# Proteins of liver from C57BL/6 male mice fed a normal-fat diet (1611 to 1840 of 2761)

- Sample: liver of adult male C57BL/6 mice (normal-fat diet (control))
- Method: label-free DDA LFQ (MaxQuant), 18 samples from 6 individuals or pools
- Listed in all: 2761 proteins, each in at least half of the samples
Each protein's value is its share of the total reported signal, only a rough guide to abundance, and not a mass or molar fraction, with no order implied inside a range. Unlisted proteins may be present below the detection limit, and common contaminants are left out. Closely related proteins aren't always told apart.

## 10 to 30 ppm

- Abcg2
- Abhd6
- Acnat1
- Acot8
- Acsl4
- Aimp2
- Akr1c20
- Anp32b
- Ap2s1
- Api5
- Apip
- Apoo
- Aprt
- Arl8b
- Armc1
- Atg3
- Atp1b3
- Atp6v0d1
- Atp6v1h
- Bche
- Bgn
- Bzw2
- Ca1
- Ca8
- Cacybp
- Cbr2
- Ccdc51
- Cd36
- Cd38
- Cd82
- Cdk5rap3
- Cdo1
- Chil3
- Chordc1
- Cisd3
- Clec4f
- Clpb
- Cmah
- Col18a1
- Col4a2
- Cops3
- Cotl1
- Cul2
- Cul4a
- Cyp4f15
- Dbnl
- Dcaf11
- Dcn
- Dctn1
- Dcun1d1
- Denr
- Deptor
- Dhrs11
- Dhx15
- Dpm1
- Drg1
- Eftud2
- Eif4g2
- Eloc
- Emc2
- Emc8
- Enpp1
- Epn1
- Ero1a
- Etnk2
- Ewsr1
- Fcgr2
- Fcsk
- Flad1
- G3bp2
- Gba1
- Gfer
- Glb1
- Gmfb
- Gna11
- Gnas
- Gnb1
- Gnpda1
- Gsdmd
- Gsn
- Gstm5
- H2ax/H2ac21
- Hdhd5
- Hmbs
- Hmgn5
- Hmox2
- Hnmt
- Hnrnpll
- Hnrnpul2
- Hp1bp3
- Huwe1
- Ighg2c
- Ighv1-26
- Ilvbl
- Itga1
- Itih1
- Kpna3
- Kpna4
- L3hypdh
- Lgals3bp
- Lmf1
- Lpp
- Lsr
- Maip1
- Man2b2
- Maoa
- Map2k1
- Map2k4
- Mapk3
- Mcee
- Memo1
- Mesd
- Metap1
- Mfn2
- Mindy1
- Mipep
- Mmab
- Mme
- Mocos
- Mrps22
- Mrrf
- Mtpn
- Mtx2
- Myh11
- Myl1
- Myo18a
- Naglu
- Nap1l1
- Nap1l4
- Nat8
- Nckap1
- Ndufa2
- Ndufc2
- Nfu1
- Nln
- Nutf2
- Osbp
- Osbpl1a
- Ostf1
- Parp9
- Parva
- Pcbd2
- Pcyt1a
- Pdap1
- Pepd
- Pex1
- Pex16
- Pex3
- Pex6
- Pgghg
- Pitpna
- Plbd1
- Plbd2
- Pon2
- Ppp1cb
- Prelp
- Prkaca
- Prkag1
- Prkar1a
- Ptbp3
- Ptcd3
- Ptges2
- Ptpn6
- Ptrh2
- QNG1
- Rab21
- Rab9a
- Rap1b
- Rbm14
- Rbm47
- Rps27
- Ruvbl1
- Ruvbl2
- Sdf2l1
- Sec62
- Sephs1
- Sepsecs
- Septin11
- Serpina1e
- Serpinf2
- Serping1
- Sf3b2
- Sf3b3
- Sfxn5
- Slc25a21
- Slc29a1
- Slc35a3
- Slc38a4
- Snrnp70
- Snrpd1
- Snrpn/Snrpb
- Sorbs1
- Srsf2
- Srsf5
- Stat1
- Synj2bp
- Tbcel
- Timm50
- Tinagl1
- Tlcd2
- Tm9sf2
- Tm9sf3
- Tmbim6
- Tmco1
- Tmem135
- Tmem19
- Tmpo
- Tomm22
- Tprkb
- Tram1
- Trip12
- Tsfm
- Tuba1a/Tuba3a
- U2af2
- Ube2d3/Ube2d2/Ube2d1
- Ube2k
- Ube2m
- Ube4a
- Ubxn4
- Uchl5
- Ufd1
- Usp10
- Vamp8
- Vps13c
- Vps26a
- Vtn
- Wars1
- Wasl
- Xpnpep1
- Zmpste24